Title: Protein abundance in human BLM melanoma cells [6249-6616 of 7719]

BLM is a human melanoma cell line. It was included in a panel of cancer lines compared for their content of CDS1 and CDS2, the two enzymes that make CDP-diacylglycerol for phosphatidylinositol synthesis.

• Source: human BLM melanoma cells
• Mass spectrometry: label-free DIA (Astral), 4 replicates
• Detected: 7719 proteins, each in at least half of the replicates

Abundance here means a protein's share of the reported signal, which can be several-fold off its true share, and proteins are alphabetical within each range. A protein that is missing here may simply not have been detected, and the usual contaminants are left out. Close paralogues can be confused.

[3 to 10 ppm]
• ABHD6
• ACAD11
• ACADS
• ACTR6
• ADAM15
• ADCY3
• AFAP1L1
• AGAP1
• AGFG2
• AGPAT2
• AGTPBP1
• AIRIM
• ALKBH4
• ALS2
• ANKRD11
• ANKRD40
• AP3M2
• AP5Z1
• APBB1
• APBB2
• APPBP2
• ATAD5
• ATAT1
• ATF6B
• ATP6V0D2
• B4GALT4
• BACC1
• BAHD1
• BLOC1S3
• BMPR2
• BPGM
• BRMS1
• C15orf39
• C1GALT1C1
• C6orf120
• C6orf89
• C8orf76/ZHX1-C8orf76
• C9orf40
• C9orf72
• CAAP1
• CABLES2
• CALCOCO1
• CASP9
• CBX2
• CCDC102A
• CCDC106
• CCDC186
• CCDC61
• CCM2
• CCNE2
• CCNL1
• CD40
• CDC42EP2
• CDCA7
• CDKN1B
• CDR2L
• CEND1
• CENPP
• CFAP97
• CHCHD7
• CHD6
• CHN1
• CIAO3
• CIR1
• CLK2
• CLK4
• CLU
• CNEP1R1
• CNNM4
• CNST
• COL13A1
• COL8A1
• COMTD1
• COPRS
• COQ4
• CRCP
• CTHRC1
• DCAF10
• DDX12P/DDX11/DDX11L8
• DENND4B
• DENND5B
• DEPDC7
• DHDDS
• DLC1
• DSEL
• DTX3
• EIF2AK1
• EIF2AK3
• ELF1
• ENPP1
• EPC1
• EPC2
• ERC2
• ERICH1
• EVL
• F8A1
• FAM171A1
• FAM98C
• FARP1
• FBN2
• FBXL6
• FHIP1B
• FJX1
• FOXJ2
• FOXRED2
• FRMD4A
• FUCA2
• GAA
• GAB2
• GAS2L1
• GID8
• GK2/GK/GK3
• GNPTAB
• GOLM2
• GON4L
• GORAB
• GPAM
• GPATCH2L
• GPBP1L1
• GPNMB
• GRAMD1B
• GSE1
• GTF2H2C
• HASPIN
• HAUS1
• HAUS2
• HEATR5A
• HLA-E
• HOOK2
• HRH1
• HSPA2
• HSPBAP1
• IER3IP1
• IFIT1
• IFIT3
• IFT56
• IGF1R
• IL17RA
• IL6ST
• INPP5B
• INTS15
• IQCB1
• IRS2
• ISG20
• ITFG1
• ITPR2
• JMY
• JRK
• KCTD14
• KLHDC3
• KLHL7
• KMT5A
• LARP6
• LCOR
• LIN37
• LRCH4
• LRIF1
• LZTR1
• MANBA
• MAP3K6
• MAP4K3
• MCM9
• MED13
• MED7
• METTL21A
• MEX3C
• Mgu
• MID1IP1
• MIF4GD
• MKNK1
• MLF1
• MON1A
• MOSPD2
• MPP2
• MSANTD2
• MSANTD3
• MTMR3
• MTSS2
• MTX3
• MYO5B
• MYO9A
• NABP1
• NAGA
• NAGLU
• NARF
• NBEAL1
• NCOA4
• NCS1
• NDOR1
• NEIL2
• NFKBIE
• NFX1
• NFYC
• NHSL1
• NLRX1
• NPTX1
• NRP2
• NSMCE1
• OIP5
• OPLAH
• ORAI1
• ORMDL2
• PACC1
• PAN3
• PARD6B
• PARS2
• PATZ1
• PAX3
• PCMTD1
• PDZD8
• PEX19
• PEX26
• PHF20
• PHKA2
• PI4K2B
• PIGW
• PIK3CA
• PLA2G7
• PLAAT3
• PLEKHA3
• PLEKHG3
• PMM1
• POLR2M
• POMGNT1
• POMGNT2
• POMT1
• POP5
• PPM1H
• PPP1R13B
• PPP1R3D
• PPP1R9A
• PPTC7
• PREX1
• PRKAA2
• PRMT9
• PRXL2C
• PSRC1
• PTCD2
• RAB2B
• RAD17
• RAD9A
• RALGAPA1
• RALGPS2
• RBBP8
• RBCK1
• RC3H2
• RCCD1
• RCE1
• REL
• REXO1
• RFLNB
• RGP1
• RGPD3/RGPD8/RGPD5
• RHOT1
• RIN3
• RLF
• RNF13
• RNF149
• RNF34
• RNF4
• RREB1
• RUNX3
• RUSC1
• RWDD2B
• RXRA
• SAMD8
• SAP30L
• SCLT1
• SCNM1
• SDC1
• SDHAF1
• SEMA7A
• SEPSECS
• SESTD1
• SETDB2
• SFMBT1
• SFXN2
• SGMS1
• SH3PXD2A
• SHB
• SIVA1
• SIX4
• SIX5
• SLC23A2
• SLC25A36
• SLC39A10
• SLC41A3
• SLC9A7
• SLCO4A1
• SNX21
• SP2
• SPICE1
• SPOP
• SPRYD3
• ST3GAL4
• STIL
• STK32C
• SUMO1
• SUV39H1
• TAF3
• TAF5L
• TAF8
• TBC1D1
• TBC1D10A
• TBCK
• TCF12
• TDG
• TLCD3A
• TMCO6
• TMEM177
• TMEM184C
• TMEM222
• TMEM68
• TMEM9B
• TNRC18
• TPCN1
• TRAF3IP1
• TRDMT1
• TROAP
• TRPM4
• TSHZ3
• TTC12
• TTC14
• TUBGCP5
• TWNK
• TYW1
• UBE2E1
• UBL3
• UGCG
• ULBP2/RAET1L/RAET1G
• ULK1
• USP37
• USP9Y
• VHL
• VMA22
• VPS13D
• WWC2
• ZBED1
• ZBTB33
• ZBTB9
• ZDHHC3
• ZDHHC7
• ZFY/ZFX
• ZFYVE27
• ZMIZ2
• ZNF106
• ZNF121
• ZNF318
• ZNF462
• ZNF48
• ZNF507
• ZNF516
• ZNF592

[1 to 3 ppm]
• CPA4
• CROT
• CYP27A1
• DVL3
• ECM1
• ENDOG
• FIG4
• NIPAL3
• PBRM1
• RCBTB1
• SCYL3
• SLC38A10
• SRSF8
• TTC21B
• ZKSCAN1